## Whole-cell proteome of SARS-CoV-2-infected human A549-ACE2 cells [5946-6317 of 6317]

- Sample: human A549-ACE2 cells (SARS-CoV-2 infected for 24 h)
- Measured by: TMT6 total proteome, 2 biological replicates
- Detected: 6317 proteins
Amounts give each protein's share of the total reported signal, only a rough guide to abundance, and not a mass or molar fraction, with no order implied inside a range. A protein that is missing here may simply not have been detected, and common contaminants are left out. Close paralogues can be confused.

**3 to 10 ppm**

| gene name | protein name |
| --- | --- |
| ABCB5 | ATP-binding cassette sub-family B member 5 |
| ABHD4 | (Lyso)-N-acylphosphatidylethanolamine lipase |
| ADAT1 | tRNA-specific adenosine deaminase 1 |
| AGO3 | Protein argonaute-3 |
| ALKBH6 | Probable RNA/DNA demethylase ALKBH6 |
| ALKBH7 | Alpha-ketoglutarate-dependent dioxygenase alkB homolog 7, mitochondrial |
| AMOTL1 | Angiomotin-like protein 1 |
| ANKRD11 | Ankyrin repeat domain-containing protein 11 |
| ANKRD13A | Ankyrin repeat domain-containing protein 13A |
| ANKRD26 | Ankyrin repeat domain-containing protein 26 |
| APLP1 | Amyloid-like protein 1 |
| ARFGEF3 | Brefeldin A-inhibited guanine nucleotide-exchange protein 3 |
| ARHGAP39 | Rho GTPase-activating protein 39 |
| ARID4A | AT-rich interactive domain-containing protein 4A |
| ARL14EP | ARL14 effector protein |
| ASF1A | Histone chaperone ASF1A |
| ATAD2B | ATPase family AAA domain-containing protein 2B |
| ATG4C | Cysteine protease ATG4C |
| ATXN1L | Ataxin-1-like |
| B4GALNT1 | Beta-1,4 N-acetylgalactosaminyltransferase 1 |
| BCOR | BCL-6 corepressor |
| BRIP1 | Fanconi anemia group J protein |
| BTN2A1 | Butyrophilin subfamily 2 member A1 |
| C16orf72 | UPF0472 protein C16orf72 |
| C2orf76 | UPF0538 protein C2orf76 |
| CABIN1 | Calcineurin-binding protein cabin-1 |
| CAPN15 | Calpain-15 |
| CCDC102A | Coiled-coil domain-containing protein 102A |
| CCDC61 | Centrosomal protein CCDC61 |
| CCDC92 | Coiled-coil domain-containing protein 92 |
| CCNL1 | Cyclin-L1 |
| CDAN1 | Codanin-1 |
| CDC25B | Protein-tyrosine-phosphatase |
| CDK4 | Cyclin-dependent kinase 4 |
| CENPN | Centromere protein N |
| CENPO | Centromere protein O |
| CEP120 | Centrosomal protein of 120 kDa |
| CEP152 | Centrosomal protein of 152 kDa |
| CEP192 | Centrosomal protein of 192 kDa |
| CEP83 | Centrosomal protein of 83 kDa |
| CEP89 | Centrosomal protein of 89 kDa |
| CERS6 | Ceramide synthase 6 |
| CFAP418 | Cilia- and flagella-associated protein 418 |
| CHD6 | Chromodomain-helicase-DNA-binding protein 6 |
| CHST3 | Carbohydrate sulfotransferase 3 |
| CIZ1 | Cip1-interacting zinc finger protein |
| CKB | Creatine kinase B-type |
| CLGN | Calmegin |
| CLK1 | Dual-specificity protein kinase CLK1 |
| CLN5 | Ceroid-lipofuscinosis neuronal protein 5 |
| CLUAP1 | Clusterin associated protein 1, isoform CRA_a |
| CMTM6 | CKLF-like MARVEL transmembrane domain-containing protein 6 |
| COL12A1 | Collagen alpha-1(XII) chain |
| COL18A1 | Collagen alpha-1(XVIII) chain |
| COPS8 | COP9 signalosome complex subunit 8 |
| CTBS | Di-N-acetylchitobiase |
| CTIF | CBP80/20-dependent translation initiation factor |
| DCP1B | mRNA-decapping enzyme 1B |
| DCUN1D3 | DCN1-like protein 3 |
| DDX60L | Probable ATP-dependent RNA helicase DDX60-like |
| DEPDC5 | GATOR complex protein DEPDC5 |
| DFFB | DNA fragmentation factor subunit beta |
| DHCR24 | Delta(24)-sterol reductase |
| DHRSX | Dehydrogenase/reductase SDR family member on chromosome X |
| DIP2A | Disco-interacting protein 2 homolog A |
| DIXDC1 | Dixin |
| DKK2 | Dickkopf-related protein 2 |
| DNAJC17 | DnaJ homolog subfamily C member 17 |
| DOCK11 | Dedicator of cytokinesis protein 11 |
| DOCK2 | Dedicator of cytokinesis protein 2 |
| DUSP11 | RNA/RNP complex-1-interacting phosphatase |
| DYNC2H1 | Cytoplasmic dynein 2 heavy chain 1 |
| ECSIT | Evolutionarily conserved signaling intermediate in Toll pathway, mitochondrial |
| ELP6 | Elongator complex protein 6 |
| EMC6 | ER membrane protein complex subunit 6 |
| ENTPD5 | Ectonucleoside triphosphate diphosphohydrolase 5 |
| EPB41L4A | Band 4.1-like protein 4A |
| EPC2 | Enhancer of polycomb homolog 2 |
| EPPK1 | Epiplakin |
| ERF | ETS domain-containing transcription factor ERF |
| ERICH1 | Glutamate-rich protein 1 |
| FA2H | Fatty acid 2-hydroxylase |
| FAM204A | Protein FAM204A |
| FANCG | Fanconi anemia group G protein |
| FCSK | L-fucose kinase |
| FGFR1OP2 | FGFR1 oncogene partner 2 |
| FHIP1B | FHF complex subunit HOOK-interacting protein 1B |
| FHL1 | Four and a half LIM domains protein 1 |
| FOXP4 | Forkhead box protein P4 |
| FRMD3 | FERM domain-containing protein 3 |
| GBA2 | Non-lysosomal glucosylceramidase |
| GFER | Sulfhydryl oxidase |
| GINS2 | DNA replication complex GINS protein PSF2 |
| GLI2 | Zinc finger protein GLI2 |
| GLRX5 | Glutaredoxin-related protein 5, mitochondrial |
| GNB4 | Guanine nucleotide-binding protein subunit beta-4 |
| GPATCH11 | Coiled-coil domain-containing protein 75 |
| GPR39 | G-protein coupled receptor 39 |
| GRAMD1C | Protein Aster-C |
| GRB14 | Growth factor receptor-bound protein 14 |
| GTPBP2 | GTP-binding protein 2 |
| GTPBP6 | Putative GTP-binding protein 6 |
| HAO1 | 2-Hydroxyacid oxidase 1 |
| HNF1A | Hepatocyte nuclear factor 1-alpha |
| HOMER1 | HOMER1F |
| HYPK | Huntingtin-interacting protein K |
| IBA57 | Iron-sulfur cluster assembly factor IBA57, mitochondrial |
| IFRD2 | Interferon-related developmental regulator 2 |
| IFT46 | Intraflagellar transport protein 46 homolog |
| IQCJ-SCHIP1 | IQCJ-SCHIP1 readthrough transcript protein |
| ISG15 | Ubiquitin-like protein ISG15 |
| ITM2B | Integral membrane protein 2 |
| ITPR1 | Inositol 1,4,5-trisphosphate receptor type 1 |
| ITPRIPL2 | Inositol 1,4,5-trisphosphate receptor-interacting protein-like 2 |
| JADE1 | Protein Jade-1 |
| KANK1 | KN motif and ankyrin repeat domain-containing protein 1 |
| KANSL2 | KAT8 regulatory NSL complex subunit 2 |
| KBTBD6 | Kelch repeat and BTB domain-containing protein 6 |
| KDELR1 | ER lumen protein-retaining receptor 1 |
| KDM5A | Lysine-specific demethylase 5A |
| KIF3C | Kinesin-like protein |
| KLHL42 | Kelch-like protein 42 |
| KNL1 | Kinetochore scaffold 1 |
| LARP6 | La-related protein 6 |
| LCOR | Ligand-dependent corepressor |
| LETMD1 | LETM1 domain-containing protein 1 |
| LPIN3 | Phosphatidate phosphatase LPIN3 |
| LRIF1 | Ligand-dependent nuclear receptor-interacting factor 1 |
| LRP10 | Low-density lipoprotein receptor-related protein 10 |
| LRRC1 | Leucine-rich repeat-containing protein 1 |
| LRRC7 | Leucine-rich repeat-containing protein 7 |
| LRRC8C | Volume-regulated anion channel subunit LRRC8C |
| MAGI1 | Membrane-associated guanylate kinase, WW and PDZ domain-containing protein 1 |
| MAN2A2 | Alpha-mannosidase |
| MARF1 | Meiosis regulator and mRNA stability factor 1 |
| MED20 | Mediator of RNA polymerase II transcription subunit 20 |
| METTL15 | 12S rRNA N(4)-cytidine methyltransferase METTL15 |
| MFSD8 | Major facilitator superfamily domain-containing protein 8 |
| MGAT4B | Alpha-1,3-mannosyl-glycoprotein 4-beta-N-acetylglucosaminyltransferase B |
| MITF | Microphthalmia-associated transcription factor |
| MLST8 | G protein beta subunit-like |
| MRFAP1 | MORF4 family-associated protein 1 |
| MRPL51 | 39S ribosomal protein L51, mitochondrial |
| MTF2 | Metal-response element-binding transcription factor 2 |
| MTFMT | Methionyl-tRNA formyltransferase, mitochondrial |
| MTFR2 | Mitochondrial fission regulator 2 |
| MTMR3 | Phosphatidylinositol-3-phosphate phosphatase |
| MTO1 | Protein MTO1 homolog, mitochondrial |
| MYL6B | Myosin light chain 6B |
| MYO1A | Unconventional myosin-Ia |
| MYO1D | Unconventional myosin-Id |
| MYO9A | Unconventional myosin-IXa |
| NAAA | N-acylethanolamine-hydrolyzing acid amidase |
| NAT14 | N-acetyltransferase 14 |
| NEK4 | Serine/threonine-protein kinase Nek4 |
| NOCT | Nocturnin |
| NOTCH2 | Neurogenic locus notch homolog protein 2 |
| NQO2 | Ribosyldihydronicotinamide dehydrogenase [quinone] |
| NR2F6 | Nuclear receptor subfamily 2 group F member 6 |
| NUDT12 | NAD-capped RNA hydrolase NUDT12 |
| NUDT15 | Nucleotide triphosphate diphosphatase NUDT15 |
| OGFOD3 | 2-oxoglutarate and iron-dependent oxygenase domain-containing protein 3 |
| OSMR | Oncostatin-M-specific receptor subunit beta |
| PACC1 | Proton-activated chloride channel |
| PAN2 | PAN2-PAN3 deadenylation complex catalytic subunit PAN2 |
| PATZ1 | POZ-, AT hook-, and zinc finger-containing protein 1 |
| PDP1 | [Pyruvate dehydrogenase [acetyl-transferring]]-phosphatase 1, mitochondrial |
| PHF12 | PHD finger protein 12 |
| PHLPP1 | PH domain leucine-rich repeat-containing protein phosphatase 1 |
| PIP4P2 | Type 2 phosphatidylinositol 4,5-bisphosphate 4-phosphatase |
| PKNOX1 | Homeobox protein PKNOX1 |
| PLCD1 | 1-phosphatidylinositol 4,5-bisphosphate phosphodiesterase delta-1 |
| PLEKHF1 | Pleckstrin homology domain-containing family F member 1 |
| PLEKHJ1 | Pleckstrin homology domain-containing family J member 1 |
| PMF1 | Polyamine-modulated factor 1 |
| POC5 | Centrosomal protein POC5 |
| POLR2L | DNA-directed RNA polymerases I, II, and III subunit RPABC5 |
| POM121C | Nuclear envelope pore membrane protein POM 121C |
| POMGNT1 | Protein O-linked-mannose beta-1,2-N-acetylglucosaminyltransferase 1 |
| PPP1R37 | Protein phosphatase 1 regulatory subunit 37 |
| PPP2R2D | Serine/threonine-protein phosphatase 2A 55 kDa regulatory subunit B delta isoform |
| PPP6R2 | Serine/threonine-protein phosphatase 6 regulatory subunit 2 |
| PPTC7 | Protein phosphatase PTC7 homolog |
| PRR11 | Proline-rich protein 11 |
| PRR5 | Proline-rich protein 5 |
| PSMG3 | Proteasome assembly chaperone 3 |
| PTK7 | Inactive tyrosine-protein kinase 7 |
| PTOV1 | Prostate tumor-overexpressed gene 1 protein |
| PUSL1 | tRNA pseudouridine synthase-like 1 |
| PWWP2A | PWWP domain-containing protein 2A |
| RAF1 | RAF proto-oncogene serine/threonine-protein kinase |
| RBM4 | RNA-binding protein 4 |
| RBMX2 | RNA-binding motif protein, X-linked 2 |
| RBPJ | Recombining-binding protein suppressor of hairless |
| RIDA | 2-iminobutanoate/2-iminopropanoate deaminase |
| RNASEL | 2-5A-dependent ribonuclease |
| RND3 | Rho-related GTP-binding protein RhoE |
| RNF149 | E3 ubiquitin-protein ligase RNF149 |
| RNPC3 | RNA-binding region-containing protein 3 |
| RPGR | X-linked retinitis pigmentosa GTPase regulator |
| RSAD1 | Radical S-adenosyl methionine domain-containing protein 1, mitochondrial |
| RTKN | Rhotekin |
| RUNDC1 | RUN domain-containing protein 1 |
| RUSC1 | AP-4 complex accessory subunit RUSC1 |
| SAC3D1 | SAC3 domain-containing protein 1 |
| SBF2 | Myotubularin-related protein 13 |
| SDC4 | Syndecan-4 |
| SDHAF4 | Succinate dehydrogenase assembly factor 4, mitochondrial |
| SEC14L1 | SEC14-like protein 1 |
| SELENON | Selenoprotein N |
| SEMA4G | Semaphorin-4G |
| SENP6 | Sentrin-specific protease 6 |
| SERINC5 | Serine incorporator 5 |
| SERPINE1 | Plasminogen activator inhibitor 1 |
| SGO2 | Shugoshin 2 |
| SH2D3A | SH2 domain-containing protein 3A |
| SHKBP1 | SH3KBP1 binding protein 1, isoform CRA_c |
| SKA1 | SKA complex subunit 1 |
| SKP2 | S-phase kinase-associated protein 2 |
| SLC20A2 | Sodium-dependent phosphate transporter 2 |
| SLC26A6 | Solute carrier family 26 member 6 |
| SLC31A1 | High affinity copper uptake protein 1 |
| SLC35F2 | Solute carrier family 35 member F2 |
| SLC41A3 | Solute carrier family 41 member 3 |
| SMG7 | Protein SMG7 |
| SMPD2 | Sphingomyelin phosphodiesterase 2 |
| SNAPC4 | snRNA-activating protein complex subunit 4 |
| SNAPIN | SNARE-associated protein Snapin |
| SNTB1 | Beta-1-syntrophin |
| SNX29 | Sorting nexin-29 |
| SOS2 | Son of sevenless homolog 2 |
| SP110 | SP110 nuclear body protein, isoform CRA_b |
| SP3 | Transcription factor Sp3 |
| SPINDOC | Spindlin interactor and repressor of chromatin-binding protein |
| SPP1 | Osteopontin |
| SRR | Serine racemase |
| STK32C | Serine/threonine-protein kinase 32C |
| STS | Steryl-sulfatase |
| SYTL5 | Synaptotagmin-like protein 5 |
| TAF11 | Transcription initiation factor TFIID subunit 11 |
| TAF1B | TATA box-binding protein-associated factor RNA polymerase I subunit B |
| TARS3 | Threonine--tRNA ligase 2, cytoplasmic |
| TBC1D8 | TBC1 domain family member 8 |
| TBC1D8B | TBC1 domain family member 8B |
| TERF1 | Telomeric repeat-binding factor 1 |
| TFAP2A | AP-2 transcription factor |
| TFE3 | Transcription factor E3 |
| TGFBR1 | Receptor protein serine/threonine kinase |
| TGS1 | Trimethylguanosine synthase |
| THBS1 | Thrombospondin-1 |
| TM4SF20 | Transmembrane 4 L6 family member 20 |
| TMEM120B | Transmembrane protein 120B |
| TMEM161B | Transmembrane protein 161B |
| TNFRSF1A | Tumor necrosis factor receptor superfamily member 1A |
| TNKS | Poly [ADP-ribose] polymerase |
| TPGS1 | Tubulin polyglutamylase complex subunit 1 |
| TRAF3 | TNF receptor-associated factor |
| TRIM11 | E3 ubiquitin-protein ligase TRIM11 |
| TRIM31 | E3 ubiquitin-protein ligase TRIM31 |
| TRIM41 | E3 ubiquitin-protein ligase TRIM41 |
| TRMT2B | tRNA (uracil-5-)-methyltransferase homolog B |
| TRPT1 | tRNA 2'-phosphotransferase 1 |
| TSEN15 | tRNA-splicing endonuclease subunit Sen15 |
| TTPAL | Alpha-tocopherol transfer protein-like |
| TUBA8 | Tubulin alpha chain |
| TUT1 | RNA-binding motif protein 21 |
| TXNDC15 | Thioredoxin domain-containing protein 15 |
| UBN2 | Ubinuclein-2 |
| UBQLN2 | Ubiquilin-2 |
| UNC119 | Protein unc-119 homolog A |
| UQCC4 | Ubiquinol-cytochrome c reductase complex assembly factor 4 |
| USP1 | Ubiquitin carboxyl-terminal hydrolase 1 |
| USP6NL | USP6 N-terminal-like protein |
| VPS8 | Vacuolar protein sorting-associated protein 8 homolog |
| WASF1 | Wiskott-Aldrich syndrome protein family member 1 |
| WASH3P | Putative WAS protein family homolog 3 |
| WDFY3 | WD repeat and FYVE domain-containing protein 3 |
| WDR37 | WD repeat-containing protein 37 |
| WDR83 | WD repeat domain-containing protein 83 |
| WNK2 | Non-specific serine/threonine protein kinase |
| XPO6 | Exportin-6 |
| XRCC3 | DNA repair protein XRCC3 |
| YBEY | Endoribonuclease YbeY |
| ZFYVE1 | Zinc finger FYVE domain-containing protein 1 |
| ZFYVE27 | Protrudin |
| ZNF280C | Zinc finger protein 280C |
| ZNF511 | Zinc finger protein 511 |
| ZNF526 | Zinc finger protein 526 |
| ZNF629 | Zinc finger protein 629 |
| ZNF639 | Zinc finger protein 639 |

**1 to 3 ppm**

| gene | name |
| --- | --- |
| ALPK2 | Alpha-protein kinase 2 |
| AMBRA1 | Activating molecule in BECN1-regulated autophagy protein 1 |
| ANTKMT | Adenine nucleotide translocase lysine N-methyltransferase |
| ARL5B | ADP-ribosylation factor-like protein 5B |
| ARV1 | Protein ARV1 |
| BBS4 | BBSome complex member BBS4 |
| BRD9 | Bromodomain-containing protein 9 |
| C12orf4 | Protein C12orf4 |
| CBLB | E3 ubiquitin-protein ligase CBL |
| CCM2 | Cerebral cavernous malformations 2 protein |
| CCNL2 | Cyclin-L2 |
| CD99 | CD99 antigen |
| CDCA5 | Sororin |
| CHCHD2P9 | Putative coiled-coil-helix-coiled-coil-helix domain-containing protein CHCHD2P9, mitochondrial |
| CLSTN1 | Calsyntenin-1 |
| CNTROB | Centrobin |
| COL5A2 | Collagen alpha-2(V) chain |
| COL7A1 | Collagen alpha-1(VII) chain |
| CYP4F12 | Cytochrome P450 4F12 |
| DAAM1 | Disheveled-associated activator of morphogenesis 1 |
| DNAJC16 | DnaJ homolog subfamily C member 16 |
| DNAJC25 | DnaJ homolog subfamily C member 25 |
| DNM3 | Dynamin-3 |
| DVL1 | Segment polarity protein dishevelled homolog DVL-1 |
| ESCO2 | N-acetyltransferase ESCO2 |
| FBXW8 | F-box/WD repeat-containing protein 8 |
| GAB1 | GRB2-associated-binding protein 1 |
| GCA | Grancalcin |
| GLRX2 | Glutaredoxin-2, mitochondrial |
| GTSE1 | G2 and S phase-expressed protein 1 |
| HECW2 | HECT-type E3 ubiquitin transferase |
| INAVA | Innate immunity activator protein |
| INSR | Insulin receptor |
| JMJD4 | 2-oxoglutarate and iron-dependent oxygenase JMJD4 |
| KATNIP | Katanin-interacting protein |
| KDM5B | [Histone H3]-trimethyl-L-lysine(4) demethylase |
| LRRC14 | Leucine-rich repeat-containing protein 14 |
| LRRC69 | Leucine-rich repeat-containing protein 69 |
| LYZ | 1,4-beta-N-acetylmuramidase C |
| MED13 | Mediator of RNA polymerase II transcription subunit 13 |
| MEX3C | RNA-binding E3 ubiquitin-protein ligase MEX3C |
| MORC4 | MORC family CW-type zinc finger protein 4 |
| MPHOSPH9 | M-phase phosphoprotein 9 |
| MTFR1L | Mitochondrial fission regulator 1-like |
| NHSL1 | NHS-like protein 1 |
| NOTCH1 | Neurogenic locus notch homolog protein 1 |
| NRIP1 | Nuclear receptor-interacting protein 1 |
| ORMDL2 | ORM1-like protein 2 |
| ORMDL3 | ORM1-like protein 3 |
| PAPPA | Pappalysin-1 |
| PASK | PAS domain-containing serine/threonine-protein kinase |
| PKN3 | Serine/threonine-protein kinase N3 |
| PLCB1 | 1-phosphatidylinositol 4,5-bisphosphate phosphodiesterase |
| PLEKHM2 | Pleckstrin homology domain-containing family M member 2 |
| POLK | DNA polymerase kappa |
| PPP1R14B | Protein phosphatase 1 regulatory subunit 14B |
| PPP1R16A | Protein phosphatase 1 regulatory subunit 16A |
| PSD3 | PH and SEC7 domain-containing protein 3 |
| PSMB8 | Proteasome subunit beta type-8 |
| REEP6 | Receptor expression-enhancing protein 6 |
| RNF135 | E3 ubiquitin-protein ligase RNF135 |
| SARM1 | NAD(+) hydrolase SARM1 |
| SCAP | Sterol regulatory element-binding protein cleavage-activating protein |
| SEMA4B | Semaphorin-4B |
| SH3RF1 | E3 ubiquitin-protein ligase SH3RF1 |
| SLC39A1 | Zinc transporter ZIP1 |
| SMOC1 | SPARC-related modular calcium-binding protein 1 |
| SPIDR | DNA repair-scaffolding protein |
| STK25 | Serine/threonine-protein kinase 25 |
| TRAPPC2 | Trafficking protein particle complex subunit 2 |
| TTC28 | Tetratricopeptide repeat protein 28 |
| TTC9 | Tetratricopeptide repeat protein 9A |
| TUBA1B | Tubulin alpha-1B chain |
| USP37 | Ubiquitin carboxyl-terminal hydrolase 37 |
| ZCRB1 | Zinc finger CCHC-type and RNA-binding motif-containing protein 1 |
| ZNF444 | Zinc finger protein 444 |
| ZNF574 | Zinc finger protein 574 |
| ZNF865 | Zinc finger protein 865 |

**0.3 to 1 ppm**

| gene | protein |
| --- | --- |
| AHDC1 | Transcription factor Gibbin |
| NEDD9 | Enhancer of filamentation 1 |
| SMDT1 | Essential MCU regulator, mitochondrial |
| UBAP1 | Ubiquitin-associated protein 1 |